## SDHAF2 Succinate dehydrogenase assembly factor 2, mitochondrial, Homo sapiens

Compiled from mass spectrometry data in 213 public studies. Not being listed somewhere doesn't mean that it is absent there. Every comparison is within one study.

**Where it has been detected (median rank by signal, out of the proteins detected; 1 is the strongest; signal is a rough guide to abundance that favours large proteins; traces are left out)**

- QBI-293 cells  no. 1100 of 7000 (1 study)
- JJN-3 cells  no. 1300 of 8400 (1 study)
- AMO-1 cells  no. 1100 of 5300 (1 study)
- NCI-H929 cells  no. 1600 of 8500 (1 study)
- SK-BR-3 cells  no. 1300 of 5600 (3 studies, 1100 to 2200)
- heart left ventricle  no. 1300 of 5500 (3 studies, 1200 to 2600)
- paraganglioma  no. 1100 of 3500 (1 study)
- myocardium  no. 1500 of 6000 (1 study)
- HMC3 cells  no. 1900 of 8100 (2 studies, 1300 to 2500)
- OVCAR-8 cells  no. 1700 of 6000 (1 study)
- MDA-MB-415 cells  no. 1400 of 4000 (1 study)
- OPM-2 cells  no. 2000 of 8100 (1 study)
- HMEC-1 cells  no. 1300 of 3300 (1 study)
- PEO1 cells  no. 1800 of 6300 (1 study)
- BT-20 cells  no. 1900 of 6000 (2 studies, 1200 to 2600)
- LP-1 cells  no. 2300 of 8100 (1 study)
- left ventricle  no. 1900 of 5000 (5 studies, 1100 to 2800)
- renal proximal tubular epithelial cells (Homo sapiens with BK polyomavirus)  no. 2300 of 7500 (1 study)
- interventricular septum  no. 2000 of 5400 (1 study)
- renal proximal tubular epithelial cells  no. 2400 of 7500 (1 study)
- HPAC cells  no. 2200 of 6100 (1 study)
- T47D cells  no. 1900 of 4700 (6 studies, 1300 to 2900)
- BT-474 cells  no. 2200 of 6100 (3 studies, 1900 to 4500)
- OE33 cells  no. 1800 of 3700 (1 study)
- HCC1937 cells  no. 1900 of 4100 (1 study)
- NCI-H660 cells  no. 3000 of 9500 (1 study)
- iPSC-derived cardiomyocytes  no. 2900 of 8500 (2 studies, 1700 to 4200)
- HUVEC-CS cells  no. 2500 of 5900 (1 study)
- germinal vesicle oocytes  no. 2600 of 6000 (1 study)
- HSMM-C3 cells  no. 2200 of 4100 (1 study)
- HEK293A cells  no. 2300 of 4400 (1 study)
- Caco-2 cells  no. 2300 of 4400 (2 studies, 2200 to 2500)
- HEK293T cells (Homo sapiens with Severe acute respiratory syndrome coronavirus 2)  no. 2700 of 5200 (1 study)
- HepG2 cells  no. 3300 of 8200 (5 studies, 2800 to 6300)
- Panc 10.05 cells  no. 2800 of 5500 (1 study)
- MM.1S cells  no. 2800 of 5400 (7 studies, 1700 to 3600)
- liver spheroids  no. 2900 of 5900 (1 study)
- KMS-34 cells  no. 2600 of 4700 (1 study)
- N/TERT-1 keratinocytes  no. 3200 of 6900 (1 study)
- SaOS-2 cells  no. 3200 of 7000 (1 study)
- A-498 cells  no. 3300 of 7400 (1 study)
- MCF7 cells  no. 3000 of 5900 (13 studies, middle half 2200 to 3100)
- SiHa cells (Homo sapiens with Human papillomavirus type 16)  no. 2400 of 3900 (1 study)
- left atrium  no. 2900 of 5300 (1 study)
- heart  no. 2600 of 4300 (2 studies, 2500 to 2700)
- KYSE-270 cells  no. 3600 of 8300 (1 study)
- THP-1 macrophages  no. 3000 of 5500 (2 studies, 2300 to 3600)
- MCF7 and T47D cells  no. 3500 of 7400 (1 study)
- granulosa cells  no. 2700 of 4600 (1 study)
- BT-549 cells  no. 3400 of 7000 (1 study)
- pancreatic cancer cells  no. 3400 of 7000 (2 studies, 2700 to 4200)
- PL-21 cells  no. 3100 of 5700 (1 study)
- NLF cells  no. 2500 of 3600 (1 study)
- right atrium  no. 3000 of 5200 (2 studies, 2800 to 3200)
- SUM159PT cells  no. 3100 of 5600 (3 studies, 2900 to 3100)
- 1BR3-hTERT cells  no. 3600 of 7400 (1 study)
- Caco-2 cells (Homo sapiens with Severe acute respiratory syndrome coronavirus 2)  no. 2900 of 4700 (2 studies, 2600 to 3200)
- bone marrow mesenchymal stromal cells  no. 3200 of 5800 (1 study)
- MDA-MB-468 cells  no. 3300 of 6200 (4 studies, 1900 to 7000)
- CD4+ T cells  no. 3700 of 7700 (2 studies, 2100 to 5400)
- 2-cell embryo  no. 3300 of 6100 (1 study)
- K562 cells  no. 3300 of 5900 (3 studies, 2700 to 4000)
- HEK293T cells  no. 3700 of 7300 (9 studies, middle half 2800 to 4700)
- lymphoma cell lines  no. 4200 of 9100 (1 study)
- glioblastoma cells  no. 4100 of 8700 (2 studies, 3100 to 5000)
- OCI-AML3 cells  no. 3400 of 6000 (1 study)
- RC-K8 cells  no. 3900 of 7800 (1 study)
- LGG275 astrocytoma cells  no. 3200 of 5300 (1 study)
- synovial fibroblasts  no. 3400 of 6000 (1 study)
- HT-1080 cells  no. 4000 of 8200 (3 studies, 3000 to 5300)
- 22Rv1 cells  no. 3400 of 6000 (3 studies, 1700 to 4100)
- LM3 cells  no. 3200 of 5300 (1 study)
- HEK293 cells  no. 3900 of 7400 (12 studies, middle half 3000 to 4800)
- PANC-1 cells  no. 4000 of 7800 (3 studies, 3900 to 4400)
- THP-1 cells (Homo sapiens with Semliki Forest virus)  no. 3200 of 4900 (1 study)
- AML cells  no. 3700 of 6600 (1 study)
- PNT1A cells  no. 3300 of 5300 (1 study)
- SET-2 cells  no. 3500 of 5900 (1 study)
- SIG-M5 cells  no. 3500 of 5800 (1 study)
- OV231 cells  no. 3900 of 7200 (1 study)
- SW480 cells  no. 3900 of 7200 (2 studies, 3700 to 4100)
- MDA-MB-231 cells  no. 4000 of 7300 (4 studies, 2700 to 4500)
- PC-3 cells  no. 4000 of 7600 (3 studies, 2900 to 4700)
- urothelial cells (Homo sapiens with BK polyomavirus)  no. 4000 of 7500 (1 study)
- liver  no. 4000 of 7500 (2 studies, 3100 to 4900)
- Ramos cells  no. 3500 of 5700 (2 studies, 3100 to 3900)
- U937 cells  no. 4000 of 7300 (1 study)
- AsPC-1 cells  no. 3500 of 5300 (2 studies, 2300 to 4600)
- cervical squamous cell carcinoma cells  no. 3800 of 6300 (1 study)
- GSC456 glioblastoma stem cells  no. 4100 of 7000 (1 study)
- urothelial cells  no. 4200 of 7500 (1 study)
- MDA-MB-231-LM2 cells  no. 3600 of 5600 (1 study)
- LNCaP cells  no. 4600 of 8800 (1 study)
- colon goblet cells  no. 4100 of 6800 (1 study)
- proximal tubular epithelial cells  no. 3900 of 6400 (1 study)
- Huh7 cells  no. 4500 of 8200 (5 studies, 3600 to 5900)
- SEM cells  no. 4500 of 8100 (1 study)
- RD cells  no. 3500 of 5100 (1 study)
- prefrontal cortex  no. 4700 of 8500 (1 study)
- Hep3B2.1-7 cells  no. 4100 of 6600 (1 study)
- fibroblasts (Homo sapiens with human cytomegalovirus)  no. 4100 of 6600 (1 study)
- gastric cancer cell lines  no. 4400 of 7500 (1 study)
- brain endothelial cells  no. 4700 of 8500 (1 study)
- iPSC-derived dopaminergic neurons  no. 4800 of 8800 (1 study)
- aortic endothelial cells  no. 4700 of 8600 (1 study)
- ovarian clear cell carcinoma cells  no. 4000 of 6100 (1 study)
- HT-29 cells  no. 5000 of 9100 (3 studies, 2700 to 6400)
- SW1463 cells  no. 5000 of 8600 (1 study)
- iPSC-derived retinal pigment epithelium  no. 4700 of 7600 (1 study)
- blood outgrowth endothelial cells  no. 5000 of 8300 (1 study)
- Huh7 cells (Homo sapiens with Severe acute respiratory syndrome coronavirus 2)  no. 4800 of 7600 (1 study)
- kidney endothelial cells  no. 5100 of 8500 (1 study)
- fibroblasts  no. 4800 of 7600 (1 study)
- OVCAR-3 cells  no. 5200 of 8700 (2 studies, 3400 to 7000)
- colon organoids  no. 4800 of 7500 (1 study)
- OV81.2 cells  no. 4800 of 7200 (1 study)
- HaCaT cells  no. 5100 of 8100 (2 studies, 4200 to 5900)
- NCI-H1568 cells  no. 4800 of 7200 (1 study)
- HCT116 cells  no. 4900 of 7300 (4 studies, 2800 to 5800)
- cardiac endothelial cells  no. 5200 of 8400 (1 study)
- A549 cells  no. 5300 of 8600 (4 studies, 2300 to 6200)
- 293T cells  no. 5000 of 7600 (1 study)
- 1321N1 cells  no. 6000 of 11000 (1 study)
- induced pluripotent stem cells  no. 5200 of 7900 (1 study)
- MIA PaCa-2 cells  no. 4800 of 7000 (3 studies, 3300 to 5000)
- U2OS cells  no. 5000 of 7400 (3 studies, 3100 to 6400)
- GAMG cells  no. 5000 of 7400 (1 study)
- RKO cells  no. 4900 of 7000 (1 study)
- HMy2.C1R cells  no. 5200 of 7700 (1 study)
- NALM-6 cells  no. 5300 of 8100 (1 study)
- lung endothelial cells  no. 5400 of 8500 (1 study)
- 293T cells (Homo sapiens with Severe acute respiratory syndrome coronavirus 2)  no. 5200 of 7600 (1 study)
- prostate cancer cells  no. 5800 of 9600 (1 study)
- mammary xenograft tumor (Homo sapiens with Mus musculus)  no. 5500 of 8300 (1 study)
- NCI-H1975 cells  no. 5400 of 7900 (1 study)
- PSN1 cells  no. 5700 of 8900 (1 study)
- HUVEC  no. 5800 of 8900 (2 studies, 5000 to 6500)
- colorectal tumor  no. 6100 of 10000 (1 study)
- SNU-C5 cells (Homo sapiens with Escherichia coli)  no. 5900 of 9100 (1 study)
- SNU-C5 cells  no. 5500 of 8000 (1 study)
- iPSC-derived macrophages  no. 5900 of 9100 (1 study)
- ovarian tumor  no. 5900 of 8900 (1 study)
- liver endothelial cells  no. 5800 of 8400 (1 study)
- mobilized peripheral blood CD34+ cells  no. 5800 of 8300 (1 study)
- T-REx-293 cells  no. 6100 of 8900 (1 study)
- LS180 cells  no. 7200 of 11000 (1 study)

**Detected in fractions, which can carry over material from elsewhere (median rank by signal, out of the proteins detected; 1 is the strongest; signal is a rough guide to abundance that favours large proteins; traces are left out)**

- PC-3 cells, membranes  no. 1400 of 4600 (1 study)

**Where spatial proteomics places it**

- mitochondrion  U2OS cells, liver, HEK293 cells, iNeurons

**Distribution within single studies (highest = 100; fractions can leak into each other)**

- biliary tract cancer cell lines 100, esophagus cancer cell lines 34, liver cancer cell lines 33, endometrium cancer cell lines 32, down to skin cancer cell lines 15
- HT-29 cells 100, RKO cells 33, induced pluripotent stem cells 18
- SK-MEL-1 cells 100, SH-4 cells 51, G-361 cells 50, SK-MEL-3 cells 44, down to A375 cells 24
- KYSE-270 cells 100, SU.86.86 cells 23, COR-L24 cells 23, TT cells 19
- SNU-182 cells 100, Hep3B cells 91, HuH-1 cells 54, HLF cells 41, down to SNU-387 cells 7
- HPAC cells 100, Panc 10.05 cells 62, MIA PaCa-2 cells 42, PANC-1 cells 27, down to SW1990 cells 3
- SNU-182 cells 100, Hep3B cells 91, HuH-1 cells 54, PH5CH-LTm cells 47, down to SNU-387 cells 7
- fractions of MDA-MB-231 cells: motile vesicles 100, blebbisomes 62

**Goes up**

- human A375 melanoma cells | A922500 (DGAT1 inhibitor, 72 h) vs untreated | 2.4× (n=3)
- human A375 melanoma cells | CR-1-31-B (10 nM, 36 h) vs DMSO | 1.5× (n=4)
- chromatin fraction of human BLaER1 cells | 24 h after induction vs uninduced, both DMSO vehicle | 2× (n=3)
- human cerebral organoids derived from stem cells | day 70 vs day 0 of differentiation | 1.5× (n=4)
- human cerebral organoids derived from stem cells | day 120 vs day 0 of differentiation | 1.8× (n=4)
- cultured human cells | STM METTL3 inhibitor vs DMSO | 1.3× (n=4)
- human cultured cells | cysteine vs untreated | 2.6× (n=3)
- human HEK293 cells grown on galactose medium | HA-tagged Orf9b expression vs mock, in TOM70 knockdown cells | 1.7× (n=4)
- mitochondria isolated from human HEK293 cells | GTPBP8 knockout vs wild type | 2.7× (n=3)
- human HEK293 cells | COX6B1 knockout vs wild type | 1.7× (n=3)
- human HEK293T cells | TIMMDC1 knockout vs wild type | 1.9× (n=3)
- human hTERT-RPE-1 cells synchronised with palbociclib | 15 h (M/early G1) vs 0 h after release from palbociclib arrest | 1.3× (n=2)
- H9 human embryonic stem cells differentiating into induced neurons by NGN2 induction | day 1 vs day 0 of neuronal differentiation | 1.6× (n=2)
- H9 human embryonic stem cells differentiating into induced neurons by NGN2 induction | day 2 vs day 0 of neuronal differentiation | 2.5× (n=2)
- H9 human embryonic stem cells differentiating into induced neurons by NGN2 induction | day 4 vs day 0 of neuronal differentiation | 3.4× (n=2)
- H9 human embryonic stem cells differentiating into induced neurons by NGN2 induction | day 6 vs day 0 of neuronal differentiation | 3.5× (n=2); this study has 3 more such comparisons
- human K562 cells | 10-fold excess cysteine vs complete medium (24 h) | 2.4× (n=4)
- immortalized human KM155C25 skeletal muscle satellite cells | differentiation day 3 (72 h) vs proliferating myoblasts (day -1) | 1.3× (n=3)
- immortalized human KM155C25 skeletal muscle satellite cells | differentiation day 4 (96 h) vs proliferating myoblasts (day -1) | 1.4× (n=3)
- human MCF7 breast cancer cells | tamoxifen-resistant (TAMR) vs parental, both serum-starved and unstimulated | 1.7× (n=3)
- human OCI-AML3 acute myeloid leukemia cells with doxycycline-induced sgRNA expression | ALAS1 sgRNA vs scrambled sgRNA, 6 days after doxycycline | 1.5× (n=4)
- human THP-1 cells | Semliki Forest virus infection vs mock | 1.5× (n=4)
- PMA-differentiated human THP-1 macrophages vs human THP-1 cells | PMA-differentiated M0 macrophages vs undifferentiated THP-1 monocytes | 3.3× (n=3)

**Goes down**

- human 1BR3-hTERT immortalized fibroblasts | 6 Gy irradiation (48 h) vs untreated, in PBRM1 knockout cells | 2× (n=2)
- human A375 melanoma cells | riboflavin-deficient vs 1 µM riboflavin medium, 144 h | 2× (n=5)
- primary human coronary artery endothelial cells cultured for 7 days | 1% O2 vs 20% O2 for 7 days | quantified only in 20% O2 (n=5)
- cultured human cells | FBL knockdown vs scrambled control, 96 h | 1.3× (n=3)
- human GSC456 glioblastoma stem cells | YRDC knockdown vs control knockdown, both in high threonine medium | 1.4× (n=4)
- human HCT-116 colon cancer cells | CB039 (24 h) vs DMSO | 8.6× (n=4)
- human HCT116 cells with auxin-inducible degron-tagged UPF1 | auxin-induced UPF1 depletion (24 h) vs DMSO | 1.7× (n=4)
- human HEK293 cells | alternative oxidase expression vs none, in COX4I1/COX4I2 knockout cells | 3× (n=3, technical repeats)
- human HEK293 cells | alternative oxidase expression vs none, in COX6B1 knockout cells | 2× (n=3, technical repeats)
- human HEK293 cells | AOX expression in COX6B1 knockout vs COX6B1 knockout | 1.8× (n=3)
- human HEK293T cells | chronic heat stress 39 °C for 1 day vs 37 °C, Hsp90α knockout | 1.5× (n=3)
- human HEK293T cells | chronic heat stress 39 °C for 1 day vs 37 °C, Hsp90β knockout | 1.7× (n=3)
- human HEK293T cells | MG132 vs DMSO in complete medium | 1.9× (n=4)
- human HEK293T cells | MLN4924 vs DMSO in complete medium | 1.9× (n=4)
- human HEK293T cells | MG132 vs DMSO in cysteine-free medium | 1.6× (n=4)
- human HEK293T cells | MLN4924 vs DMSO in cysteine-free medium | 1.6× (n=4); this study has 2 more such comparisons
- human HFFF-TERT fibroblasts | vaccinia virus 18 h vs 18 h mock | 2.2× (n=3)
- human HMC3 microglial cells | narciclasine (24 h) vs DMSO | 4.8× (n=3)
- human HMC3 microglial cells | Torin2 (24 h) vs DMSO | 1.8× (n=3)
- human HT-29 colorectal adenocarcinoma cells | 25 µM mitragynine (24 h) vs DMSO vehicle | quantified only in vehicle control (n=5)
- human HT-29 colorectal adenocarcinoma cells | 50 µM mitragynine (24 h) vs DMSO vehicle | 3.4× (n=5)
- NP-40-soluble fraction of human IMR90 lung fibroblasts | replicative senescent vs proliferative | 1.9× (n=4)
- NP-40-soluble fraction of human IMR90 lung fibroblasts | replicative senescent vs proliferative, both ATP-supplemented | 1.7× (n=4)
- proliferative early-passage human IMR90 lung fibroblasts | serum starvation (0.01% FBS, 1 day) vs complete medium | 1.5× (n=3)
- immortalized human KM155C25 skeletal muscle satellite cells | differentiation day 1 (24 h) vs proliferating myoblasts (day -1) | 1.5× (n=3)
- human MCF7 breast cancer cells | STARD7 shRNA knockdown vs control shRNA | 2.1× (n=3)
- human MDA-MB-231 breast cancer cells | palbociclib (7 days) vs DMSO, serum-free medium for the last 24 h | 1.4× (n=3)
- human OE33 oesophageal adenocarcinoma cells | radioresistant OE33R vs parental radiosensitive OE33P | 1.6× (n=4)
- human PC-3 prostate cancer cells | β-boswellic acid (50 µM, 48 h) vs untreated | 1.6× (n=3)
- human PSN1 pancreatic cancer cells | JNJ-64619178 plus indisulam (96 h) vs DMSO | 1.8× (n=8)
- human RD embryonal rhabdomyosarcoma cells | STAU1 knockdown vs control | 1.9× (n=3)
- human SW620 colorectal cancer cells | oxaliplatin vs untreated, both with OGT knockdown | quantified only in siOGT (n=3)
- human SW620 colorectal adenocarcinoma cells vs human SW480 colorectal adenocarcinoma cells | SW620 vs SW480 cells | 1.4× (n=3)

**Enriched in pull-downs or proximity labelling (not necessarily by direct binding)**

- streptavidin pull-downs of biotin-labelled proteins from human HEK293 cells expressing mitochondrial matrix-targeted APEX2 | MTS-APEX2 labelling pull-down vs negative control | quantified only in MTS-APEX2 (n=3)
- anti-FLAG pull-downs from human HEK293T SDHAF2 knockout cells expressing doxycycline-inducible SDHAF2-FLAG | SDHAF2-FLAG pull-down at low doxycycline vs uninduced | quantified only in Low induction (n=3)

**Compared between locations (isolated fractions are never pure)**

- Homo sapiens | HLE cells vs PH5CH hepatocytes | 2.3× lower (n=3)
- Homo sapiens | HT-29 cells vs iPSCs | 5.5× higher (n=3)
- extracellular vesicles from human MDA-MB-231 breast cancer cells | MoVes vs small EVs | quantified only in MoVes (n=3)